Proteins of Myxococcus xanthus DK1622 cells from where two wild-type colonies meet on agar (rows 1–189 of 758)

Myxococcus xanthus is a gliding soil bacterium in which swarming colonies of mutually unrecognised strains form a visible boundary where they meet. The strain DK1622 delivers a nuclease toxin, MXAN_0050, through its type VI secretion system (T6SS). A mutant lacking the matching immunity protein, MXAN_0049, forms such a boundary with DK1622. This sample is the control without a boundary: cells were lifted from the zone where two DK1622 colonies grew into each other on CTT agar, broken by sonication in buffer, and the cleared supernatant was digested for proteomics.

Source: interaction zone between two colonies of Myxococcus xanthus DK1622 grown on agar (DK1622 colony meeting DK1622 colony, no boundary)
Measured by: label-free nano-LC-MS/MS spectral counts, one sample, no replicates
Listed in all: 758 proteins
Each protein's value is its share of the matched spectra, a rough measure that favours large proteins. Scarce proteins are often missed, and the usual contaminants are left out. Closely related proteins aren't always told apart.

oar (TonB-dependent transporter Oar) [P38370]: 4.3%; groL (Chaperonin GroEL) [A0A7Y4IPX7]: 2.4%; tufA (Elongation factor Tu) [Q8L160]: 2%; HNV28_27645 (Alkyl hydroperoxide reductase C) [A0A7Y4IMZ5]: 1.4%; pckG (Phosphoenolpyruvate carboxykinase) [A0AAE6KWQ7]: 0.75%; BHS09_29270 (Porin) [A0AAE6KUS3]: 0.72%; rpoB (DNA-directed RNA polymerase subunit beta) [A0A7Y4IN12]: 0.7%; mdh (Malate dehydrogenase) [Q6ZZC6]: 0.7%; ompP1 (Long-chain fatty acid transporter) [Q6ZZC4]: 0.63%; BHS09_13545 (Glyceraldehyde-3-phosphate dehydrogenase) [A0A4Y6ATE4]: 0.61%; lon2 (Lon protease 2) [P36774]: 0.55%; Q84BD4 (CHP): 0.55%; rpoC (DNA-directed RNA polymerase subunit beta') [A0A7Y4IN17]: 0.53%; HNV28_21830 (Aldehyde dehydrogenase family protein) [A0A7Y4IKF9]: 0.53%; BHS09_18610 (Dipeptidyl-peptidase) [A0AAE6G0V8]: 0.52%.
HNV28_08255 (Glu/Leu/Phe/Val dehydrogenase) [A0A7Y4IFH3]: 0.52%; mlpA (Putative lipoprotein MlpA) [P38371]: 0.49%; agmL (Isocitrate dehydrogenase (NADP(+))) [Q846U1]: 0.49%; HNV28_34015 (Lipoprotein) [A0A7Y4IQ32]: 0.46%; fibA (Matrix-associated zinc metalloprotease FibA) [Q8VQC8]: 0.46%; acnA (Aconitate hydratase) [A0A7Y4IGI1]: 0.46%; HNV28_28560 (Thioredoxin domain-containing protein) [A0A7Y4IMZ1]: 0.45%; HNV28_11520 (Cystathionine gamma-synthase) [A0A7Y4IHJ7]: 0.45%; eno (Enolase) [A0A4Y6DQC3]: 0.45%; HNV28_24360 (TAT-variant-translocated molybdopterin oxidoreductase) [A0A7Y4ILH8]: 0.41%; htrA (Putative serine protease DO-like) [Q9KJN6]: 0.41%; pilA (Pilin) [V5J1X6]: 0.4%; tkt (Transketolase) [A0A7Y4IJ43]: 0.4%; HNV28_12560 (histidine kinase) [A0A7Y4IHB7]: 0.38%; HNV28_22370 (Transporter) [A0A7Y4IKP9]: 0.38%.
sdhA (succinate dehydrogenase) [A0A7Y4IDG7]: 0.38%; BHS09_36180 (Uncharacterized protein) [A0AAE6G765]: 0.38%; HNV28_13145 (fructose-bisphosphate aldolase) [A0A7Y4MRA6]: 0.38%; lpdA (Dihydrolipoyl dehydrogenase) [A0A7Y4II74]: 0.38%; pnp (Polyribonucleotide nucleotidyltransferase) [A0AAE6FYD8]: 0.38%; Q8VR19 (OmpA-like domain-containing protein): 0.37%; HNV28_25565 (Crotonase) [A0A4Y6CHB1]: 0.34%; HNV28_02075 (Citrate synthase) [A0A7Y4IEF4]: 0.34%; atpD (ATP synthase subunit beta) [A0A7Y4IEG8]: 0.34%; pdhB (Pyruvate dehydrogenase beta subunit) [Q6ZZC5]: 0.33%; hcp (Type VI secretion system tube protein Hcp) [A0A4Y6CJP5]: 0.33%; BHS09_23505 (SusC/RagA family TonB-linked outer membrane protein) [A0AAE6G8G1]: 0.31%; BHS09_18710 (Small ribosomal subunit protein bS1) [A0A4Y6CGN8]: 0.31%; HNV28_00010 (CHAT domain-containing protein) [A0A7Y4ICM2]: 0.31%; groES (Co-chaperonin GroES) [A0AAE6KU72]: 0.3%.
HNV28_30020 (MotA/TolQ/ExbB proton channel family protein) [A0A7Y4MTU2]: 0.3%; HNV28_18470 (Uncharacterized protein) [A0A7Y4IJ79]: 0.3%; BHS09_24925 (Thioredoxin domain-containing protein) [A0AAE6G3E4]: 0.29%; HNV28_30000 (TolC family protein) [A0A7Y4ING5]: 0.29%; HNV28_18480 (Uncharacterized protein) [A0A7Y4IJB4]: 0.29%; BHS09_15135 (prolyl oligopeptidase) [A0AAE6FZJ4]: 0.29%; gcvP (Glycine dehydrogenase (decarboxylating)) [A0A7Y4MRW8]: 0.29%; ndk (Nucleoside diphosphate kinase) [P15266]: 0.29%; HNV28_07330 (ABC transporter substrate-binding protein) [A0A7Y4IF47]: 0.29%; HNV28_21595 (Delta-60 repeat domain-containing protein) [A0A7Y4IKE2]: 0.27%; HNV28_10280 (Aminopeptidase) [A0A7Y4IGA3]: 0.27%; Q84FE6 (PEGA domain-containing protein): 0.27%; HNV28_17270 (Uncharacterized protein) [A0A7Y4MRJ1]: 0.27%; pdhA (Pyruvate dehydrogenase E1 component subunit alpha) [A0AAE6FZ56]: 0.27%; HNV28_12640 (Uncharacterized protein) [A0A7Y4IH40]: 0.26%.
BHS09_18700 (acetyl-CoA C-acetyltransferase) [A0AAE6G0W7]: 0.26%; BHS09_35340 (Lipoprotein) [A0AAE6G6H8]: 0.26%; pgi (Glucose-6-phosphate isomerase) [A0AAE6G6Z7]: 0.26%; yceI (YceI-like protein) [Q6ZZC2]: 0.26%; HNV28_26175 (Peptidyl-prolyl cis-trans isomerase) [A0A7Y4MUN8]: 0.26%; HNV28_18850 (Dipeptidyl-peptidase) [A0A7Y4IJF0]: 0.26%; aldA (Alanine dehydrogenase) [O68519]: 0.26%; HNV28_00100 (VWA domain-containing protein) [A0A7Y4ICT3]: 0.25%; nifS (NifS) [Q84I64]: 0.25%; ilvE (Branched-chain-amino-acid aminotransferase) [A0AAE6KSD9]: 0.25%; hutU (Urocanate hydratase) [A0A7Y4IFI8]: 0.25%; dnaK (Chaperone protein DnaK) [A0AAE6KSK2]: 0.25%; tpiA (Triosephosphate isomerase) [A0AAE6KS92]: 0.23%; HNV28_27970 (SPFH domain-containing protein) [A0A4Y6CEV3]: 0.23%; BHS09_17505 (Bacteriocin) [A0A4Y6BKV2]: 0.23%.
HNV28_20825 (Alpha-2-macroglobulin) [A0A7Y4ILF1]: 0.23%; BHS09_11855 (Bifunctional metallophosphatase/5'-nucleotidase) [A0AAE6FYU4]: 0.22%; BHS09_34645 (TonB-dependent receptor) [A0AAE6G6A6]: 0.22%; HNV28_11495 (Pyridoxal-phosphate dependent enzyme) [A0A7Y4MR04]: 0.22%; fsa (Probable transaldolase) [A0A7Y4MQL6]: 0.22%; glyS (Glycine--tRNA ligase beta subunit) [A0A7Y4INF6]: 0.22%; alaS (Alanine--tRNA ligase) [A0A7Y4IGX7]: 0.22%; secA (Protein translocase subunit SecA) [A0AAE6KUJ9]: 0.22%; HNV28_22145 (Aldo/keto reductase) [A0A7Y4MSE7]: 0.22%; infB (Translation initiation factor IF-2) [A0A7Y4IDW7]: 0.22%; rpoA (DNA-directed RNA polymerase subunit alpha) [A0A4Y6BPA5]: 0.22%; htpG (Chaperone protein HtpG) [A0AAE6G565]: 0.22%; etfB (Electron transfer flavoprotein subunit beta) [Q6ZZC3]: 0.2%; HNV28_04465 (Isocitrate/isopropylmalate dehydrogenase family protein) [A0A4Y6CGU2]: 0.2%; BHS09_13065 (Big-1 domain-containing protein) [A0AAE6G7K5]: 0.2%.
Q846S7 (Outer membrane beta-barrel domain-containing protein): 0.2%; HNV28_18650 (Long-chain fatty acid--CoA ligase) [A0A7Y4IJE0]: 0.2%; HNV28_09195 (Acetyl-CoA C-acetyltransferase) [A0A7Y4IFX0]: 0.2%; HNV28_06105 (Amidohydrolase) [A0A7Y4IF33]: 0.2%; HNV28_17225 (Acetyltransferase component of pyruvate dehydrogenase complex) [A0A7Y4IIS6]: 0.2%; BHS09_29665 (TIGR04551 family protein) [A0AAE6KUU8]: 0.2%; atpA (ATP synthase subunit alpha) [Q07405]: 0.2%; pgk (Phosphoglycerate kinase) [A0A7Y4IEC7]: 0.2%; HNV28_13070 (Acyl-CoA carboxylase subunit beta) [A0A7Y4MRA0]: 0.2%; guaB (Inosine-5'-monophosphate dehydrogenase) [A0AAE6G7N4]: 0.19%; HNV28_35495 (Tetratricopeptide repeat protein) [A0A7Y4IQR6]: 0.19%; HNV28_25895 (Tetratricopeptide repeat protein) [A0A7Y4IM08]: 0.19%; HNV28_26750 (Serine protein kinase) [A0A7Y4IMB3]: 0.19%; metG (Methionine--tRNA ligase) [A0A7Y4IF63]: 0.19%; BHS09_02200 (Inositol-3-phosphate synthase) [A0AAE6FVG2]: 0.19%.
Q846S6 (Uncharacterized protein): 0.19%; Q9X6X2 (Dihydrolipoamide acetyltransferase component of pyruvate dehydrogenase complex): 0.18%; murE (UDP-N-acetylmuramoyl-L-alanyl-D-glutamate--2,6-diaminopimelate ligase) [A0AAE6KUS8]: 0.18%; BHS09_20570 (Uncharacterized protein) [A0AAE6KTA7]: 0.18%; thrS (Threonine--tRNA ligase) [A0A4Y6AHX3]: 0.18%; fusA (Elongation factor G) [A0A7Y4MUL1]: 0.18%; glnS (Glutamine--tRNA ligase) [A0AAE6KRV6]: 0.18%; rpoD (RNA polymerase sigma factor RpoD) [P17531]: 0.18%; HNV28_34045 (Dipeptidyl-peptidase) [A0A7Y4MV31]: 0.18%; mreB (Cell shape-determining protein MreB) [A0AAE6G6S0]: 0.18%; HNV28_21600 (TonB-dependent receptor) [A0A7Y4IKC4]: 0.18%; add (adenosine deaminase) [A0A4Y6C520]: 0.18%; ettA (Energy-dependent translational throttle protein EttA) [A0A7Y4IPG8]: 0.18%; HNV28_18210 (Dipeptidase) [A0A7Y4MS41]: 0.18%; BHS09_12045 (Type II secretion system protein GspD) [A0AAE6FYF9]: 0.18%.
BHS09_37405 (Cell shape determination protein CcmA) [A0AAE6G7V4]: 0.18%; ahcY (Adenosylhomocysteinase) [A0AAE6KVC1]: 0.16%; infC (Translation initiation factor IF-3) [P48516]: 0.16%; BHS09_04370 (Chemotaxis protein MotB) [A0AAE6KQJ4]: 0.16%; hutH (Histidine ammonia-lyase) [A0AAE6G0T7]: 0.16%; HNV28_34265 (ABC transporter substrate-binding protein) [A0A7Y4MV49]: 0.16%; HNV28_11250 (Superoxide dismutase) [A0A7Y4MQZ7]: 0.16%; BHS09_35920 (Enoyl-CoA hydratase) [A0AAE6G733]: 0.16%; BHS09_12810 (Multifunctional 2',3'-cyclic-nucleotide 2'-phosphodiesterase/5'-nucleotidase/3'-nucleotidase) [A0AAE6KS46]: 0.16%; BHS09_29475 (L-glutamate gamma-semialdehyde dehydrogenase) [A0AAE6G4I2]: 0.16%; aspS (Aspartate--tRNA(Asp/Asn) ligase) [A0A7Y4MUL5]: 0.16%; HNV28_29735 (Aminotransferase) [A0A7Y4MUB7]: 0.16%; BHS09_17520 (30S ribosomal protein S1) [A0AAE6KWN0]: 0.16%; HNV28_34075 (Glutathione S-transferase family protein) [A0A7Y4IQS7]: 0.16%; frzCD (Frizzy aggregation protein FrzCD) [P43500]: 0.16%.
HNV28_25560 (acetyl-CoA C-acyltransferase) [A0A7Y4MT13]: 0.15%; HNV28_31805 (Glu/Leu/Phe/Val dehydrogenase) [A0A7Y4IPA7]: 0.15%; lpoB (Penicillin-binding protein activator LpoB) [A0A4Y6AZZ3]: 0.15%; BHS09_13605 (Activator of Hsp90 ATPase 1 family protein) [A0AAE6FZ86]: 0.15%; HNV28_32945 (FAD-dependent oxidoreductase) [A0A7Y4IPK5]: 0.15%; BHS09_11910 (Signal peptidase) [A0AAE6KRZ0]: 0.15%; HNV28_14100 (Insulinase family protein) [A0A7Y4IHK9]: 0.15%; BHS09_25285 (Aldehyde dehydrogenase) [A0AAE6G2X8]: 0.15%; HNV28_31610 (AsmA family protein) [A0A7Y4IP26]: 0.15%; HNV28_22645 (SDR family oxidoreductase) [A0A7Y4MTY9]: 0.15%; BHS09_20730 (Transcriptional regulator) [A0AAE6KTE5]: 0.15%; nusA (Transcription termination/antitermination protein NusA) [A0A7Y4IGP2]: 0.15%; pheT (Phenylalanine--tRNA ligase beta subunit) [A0A7Y4MQ51]: 0.15%; vegA (Vegetative protein) [P07935]: 0.15%; HNV28_20640 (Uncharacterized protein) [A0A7Y4IK22]: 0.15%.
HNV28_31605 (NAD(P)/FAD-dependent oxidoreductase) [A0A7Y4MUN4]: 0.15%; sucC (Succinate--CoA ligase) [A0A7Y4IDB5]: 0.15%; pyk (Pyruvate kinase) [A0A7Y4IE55]: 0.15%; HNV28_30715 (Isovaleryl-CoA dehydrogenase) [A0A7Y4INR2]: 0.15%; HNV28_06525 (SDR family oxidoreductase) [A0A7Y4JGF5]: 0.15%; HNV28_35180 (oxoglutarate dehydrogenase (succinyl-transferring)) [A0A7Y4IQK5]: 0.15%; BHS09_07775 (Cysteine synthase) [A0AAE6FX75]: 0.15%; BHS09_30450 (cytochrome-c oxidase) [A0AAE6G4R5]: 0.15%; tar1 (Tar1) [Q6U818]: 0.15%; valS (Valine--tRNA ligase) [A0AAE6KTQ9]: 0.14%; BHS09_23075 (Acyl-CoA dehydrogenase) [A0AAE6G273]: 0.14%; HNV28_36620 (Glutamate--cysteine ligase) [A0A7Y4MVK9]: 0.14%; HNV28_21820 (OmpA family protein) [A0A7Y4IKR7]: 0.14%; HNV28_23865 (Acylase) [A0A7Y4MU75]: 0.14%; HNV28_05755 (Dienelactone hydrolase family protein) [A0A7Y4MPV5]: 0.14%.
HNV28_04305 (Lipoprotein) [A0A7Y4IE90]: 0.14%; HNV28_12985 (Uncharacterized protein) [A0A4Y6CH21]: 0.14%; pep (prolyl oligopeptidase) [Q9X5N2]: 0.14%; serS (Serine--tRNA ligase) [A0AAE6KRH5]: 0.14%; HNV28_13995 (DUF3858 domain-containing protein) [A0A7Y4MRG9]: 0.14%; HNV28_12170 (Rne/Rng family ribonuclease) [A0A7Y4IGY4]: 0.14%; hemL (Glutamate-1-semialdehyde 2,1-aminomutase) [A0AAE6FV47]: 0.14%; BHS09_28580 (thymidine phosphorylase) [A0AAE6G4Q5]: 0.14%; lysS (Lysine--tRNA ligase) [A0A7Y4MQ17]: 0.14%; HNV28_23970 (2Fe-2S iron-sulfur cluster binding domain-containing protein) [A0A7Y4ILJ2]: 0.14%; HNV28_29330 (BON domain-containing protein) [A0A4Y6C910]: 0.14%; ileS (Isoleucine--tRNA ligase) [A0A7Y4II31]: 0.14%; BHS09_32560 (Aldo/keto reductase) [A0AAE6KWK4]: 0.14%; hemE (Uroporphyrinogen decarboxylase) [A0A7Y4IJH7]: 0.12%; HNV28_34605 (Insulinase family protein) [A0A7Y4IQ85]: 0.12%.
HNV28_31740 (OmpA family protein) [A0A7Y4IQE0]: 0.12%; aroF (3-deoxy-7-phosphoheptulonate synthase) [A0A7Y4ILN5]: 0.12%; rpsC (Small ribosomal subunit protein uS3) [A0A4Y6CVK8]: 0.12%; A0A7Y4ID71 (Uncharacterized protein): 0.12%; dfrA (Protein DfrA) [O52178]: 0.12%; BHS09_33090 (Peptidase S9) [A0AAE6G5Q1]: 0.12%; BHS09_05585 (Protein kinase) [A0AAE6KQS2]: 0.12%; guaA (GMP synthase [glutamine-hydrolyzing]) [A0A7Y4MR70]: 0.12%; BHS09_22595 (2-oxoisovalerate dehydrogenase subunit alpha) [A0AAE6KTN1]: 0.12%.

The chaperonin GroEL, elongation factor Tu and the peroxide-detoxifying alkyl hydroperoxide reductase rank near the top alongside the TonB-dependent transporter Oar. Many outer-envelope proteins, including a porin, a TolC family protein and a SusC/RagA family receptor, appear in this cleared lysate, as do the type IV pilin PilA and the T6SS tube protein Hcp. Values are each protein's share of all spectral counts in the sample, not amounts, and spectral counts tend to favour large proteins.